Tc00.1047053508173.100 (Monooxygenase, putative), Trypanosoma cruzi [Q4DV76]

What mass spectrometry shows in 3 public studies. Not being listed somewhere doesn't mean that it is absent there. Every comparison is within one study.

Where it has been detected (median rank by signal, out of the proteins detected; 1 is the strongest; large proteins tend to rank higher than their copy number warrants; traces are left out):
• cultured cells (Trypanosoma cruzi with Rattus norvegicus)  #670 of 3100 (1 study)
• epimastigotes  #1900 of 7500 (1 study)
• amastigotes  #1800 of 4700 (1 study)
• cultured cells  #1200 of 1900 (1 study)
• trypomastigotes  #1600 of 3400 (1 study)
• cultured cells  #1400 of 2600 (2 studies, 1300 to 1500)

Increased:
• metacyclic trypomastigotes vs epimastigotes [Trypanosoma cruzi Sylvio X10 metacyclic trypomastigotes purified from culture vs Trypanosoma cruzi Sylvio X10 epimastigotes from axenic culture]: 2.8x (n=4)
• amastigotes vs epimastigotes [Trypanosoma cruzi Sylvio X10 amastigotes purified from infected H9-C2 cardiomyocyte cultures vs Trypanosoma cruzi Sylvio X10 epimastigotes from axenic culture]: 2.6x (n=4)
• cell-derived trypomastigotes vs epimastigotes [Trypanosoma cruzi Sylvio X10 cell culture-derived trypomastigotes from infected H9-C2 cardiomyocyte cultures vs Trypanosoma cruzi Sylvio X10 epimastigotes from axenic culture]: 3x (n=4)